Itga2b – Integrin alpha-IIb, Mus musculus

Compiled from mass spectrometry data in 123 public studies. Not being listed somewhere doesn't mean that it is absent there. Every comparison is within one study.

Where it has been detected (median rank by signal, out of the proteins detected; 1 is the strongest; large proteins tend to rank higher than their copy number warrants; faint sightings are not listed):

lineage-negative bone marrow cells; no. 170 of 4000 (1 study)
small intestine; no. 690 of 5200 (1 study)
spleen; no. 860 of 6300 (12 studies, middle half 550 to 1100)
bone marrow inflammatory monocytes; no. 930 of 6700 (1 study)
dendritic cells; no. 280 of 560 (1 study)
forearm bone; no. 960 of 6400 (1 study)
stomach; no. 1000 of 7100 (1 study)
femur; no. 960 of 6200 (1 study)
blood basophils; no. 740 of 3700 (1 study)
bone marrow; no. 850 of 4400 (4 studies, 340 to 900)
cerebral microvessels; no. 660 of 2300 (1 study)
Ba/F3 cells; no. 1100 of 4900 (3 studies, 300 to 1300)
large intestine; no. 1400 of 7300 (1 study)
mast cells; no. 1300 of 6600 (1 study)
calvaria; no. 1200 of 4600 (1 study)
subcutaneous white adipose tissue; no. 1300 of 6100 (1 study)
pelvis; no. 1400 of 6100 (1 study)
gonadal adipose tissue; no. 1500 of 6400 (1 study)
blood plasma; no. 570 of 960 (1 study)
heart; no. 1200 of 3900 (14 studies, middle half 1100 to 2000)
splenic red pulp macrophages; no. 1600 of 6400 (1 study)
right ventricle; no. 1300 of 3600 (2 studies, 670 to 2000)
preosteoclasts; no. 1600 of 5600 (1 study)
thoracic aorta; no. 2000 of 7900 (1 study)
CD4+ T cells; no. 2000 of 7100 (4 studies, 290 to 3200)
left ventricle; no. 1800 of 4900 (3 studies, 750 to 3700)
right atrium; no. 1900 of 5500 (2 studies, 1100 to 2700)
aorta; no. 1700 of 4400 (3 studies, 740 to 2700)
circle of Willis; no. 1700 of 4000 (1 study)
lung; no. 2000 of 5700 (18 studies, middle half 1500 to 2600)
heart left ventricle; no. 1900 of 5100 (1 study)
left atrium; no. 2000 of 5500 (1 study)
bone marrow neutrophils; no. 1700 of 3400 (1 study)
brain endothelial cells; no. 2100 of 4300 (1 study)
preMegE bone marrow progenitors; no. 2200 of 4200 (1 study)
liver; no. 3100 of 5900 (30 studies, middle half 2200 to 3800)
liver-recruited macrophages; no. 2800 of 4600 (1 study)
lymph node T cells; no. 3500 of 7000 (1 study)
kidney glomerulus; no. 4300 of 8800 (1 study)
blood myeloid cells; no. 3600 of 6000 (1 study)
bone marrow-derived macrophages; no. 4300 of 7800 (1 study)
glomeruli; no. 4800 of 9700 (1 study)
brown adipose tissue; no. 3700 of 5600 (2 studies, 3300 to 4100)
diaphragm; no. 3900 of 6100 (1 study)
lung tumor; no. 3700 of 5500 (1 study)
cardiomyocytes; no. 3700 of 5500 (1 study)
blood progenitor cells; no. 4800 of 8300 (1 study)
dorsal root ganglion; no. 5000 of 7600 (2 studies, 3500 to 6500)

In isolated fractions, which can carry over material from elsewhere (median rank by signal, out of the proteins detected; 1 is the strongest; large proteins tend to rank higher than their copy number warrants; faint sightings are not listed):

spleen, integral membranes; no. 35 of 2200 (1 study)
blood serum, extracellular vesicles (Mus musculus with Leishmania infantum); no. 13 of 280 (1 study)
lung, integral membranes; no. 200 of 2200 (1 study)
blood plasma, extracellular vesicles; no. 170 of 1200 (2 studies, 25 to 310)
heart, integral membranes; no. 210 of 1100 (1 study)
blood serum, glycoprotein enrichment; no. 170 of 600 (1 study)
lung, extracellular vesicles; no. 420 of 2600 (1 study)
placenta, extracellular vesicles; no. 340 of 1200 (1 study)
lung, nuclear extract; no. 870 of 7400 (1 study)
heart, membranes; no. 870 of 4900 (1 study)
bone marrow neutrophils, neutrophil extracellular traps (Mus musculus with SFTS virus); no. 1000 of 4200 (1 study)
bone marrow, membranes; no. 2500 of 8500 (1 study)
brain microvessels, microvascular fragments; no. 2600 of 9100 (1 study)

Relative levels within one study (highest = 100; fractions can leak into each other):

lung 100, spleen 2
spleen 100, bone marrow 99, small intestine 49, lung 40, down to kidney 15
fractions of 4T1 cells: small extracellular vesicles 100, large extracellular vesicles 31, 2800 g pellet 3, motile vesicles 2

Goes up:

cultured primary mouse mast cells | IL-4 vs untreated | 1.7-fold (n=4)
cultured primary mouse mast cells | IgE and IL-4 vs untreated | 1.9-fold (n=4)
cultured primary mouse mast cells | IL-4 and IL-33 vs untreated | 2.1-fold (n=4)
cultured primary mouse mast cells | IgE, IL-4 and IL-33 vs untreated | 2.6-fold (n=4)
spleen of C57BL/6J mice | 4 weeks vs 1 week of age | 1.5-fold (n=10)

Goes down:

adipocyte-derived extracellular vesicles from epididymal white adipose tissue of male C57BL/6J mice, isolated by ultracentrifugation | obese vs lean mice, ultracentrifugation-isolated AdEVs | 3.1-fold (n=4)
blood plasma of C57BL/6 (Black) mice | 5 days after Trypanosoma brucei brucei infection vs before infection, in control Black mice | quantified only in Black, uninfected (n=4)
FACS-sorted blood progenitor cells from mice | GATA-2 -77 enhancer mutant vs wild type | 8.1-fold (n=3)
membrane fraction of bone marrow cells from INR leukemic mice co-cultured with bone marrow endothelial cells | Compound 27 Elovl1 inhibitor (7 days) vs vehicle | 2.3-fold (n=3)
CD8+ T cells from wild-type mice | CD3/CD28 stimulation for 48 h vs not stimulated, Foxk1 knockout | quantified only in KO unstimulated (n=4)
heart tissue of mice | heterozygous Chchd10 mutant knock-in vs wild type | 1.6-fold (n=4)
Lin-negative leukemia stem cells sorted from spleens of leukemic mice | Slc6a6 (TauT) knockout vs wild type | 5.3-fold (n=5)
livers of adult female mice after 24 h fasting | hepatocyte Tsc1 knockout vs wild type | 1.5-fold (n=4)
livers of adult female mice after 24 h fasting | hepatocyte Tsc1 knockout with RagA GTP vs wild type | 1.7-fold (n=4)
lung tissue of mice | bleomycin-induced fibrosis at day 28 vs healthy day 0 | 1.9-fold (n=4)
lung of adult C57BL/6J mice | bleomycin (21 days) vs PBS, in wild type | 1.5-fold (n=3)
primary hepatocytes isolated from liver of adult male C57BL/6NTac mice and 2D-cultured vs liver of adult male C57BL/6NTac mice | 24 h 2D culture of primary hepatocytes vs whole liver | quantified only in Liver (n=8)

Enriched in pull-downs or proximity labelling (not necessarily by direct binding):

streptavidin pull-downs from mouse MuTuDC dendritic cells expressing TurboID-IRAP | biotin added vs no biotin, after yeast cell uptake | quantified only in with biotin (n=4)

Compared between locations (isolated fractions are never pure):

extracellular vesicles from mouse 4T1 breast cancer cells | MoVes vs small EVs | 43-fold lower (n=3)
extracellular vesicles from mouse 4T1 breast cancer cells | MoVes vs large EVs | 17-fold lower (n=3)
Mus musculus | lung vs kidney | quantified only in lung (n=3)
Mus musculus nuclear extract | lung vs liver, ZT7 | 34-fold higher (n=3)
Mus musculus nuclear extract | lung vs liver, ZT10 | 62-fold higher (n=3)
Mus musculus | pDC vs cDC2 | 2.3-fold lower (n=4)
heart tissue of mice | right atrium vs right ventricle | 2.7-fold higher (n=3)
Mus musculus | thymus vs spleen | quantified only in spleen (n=3)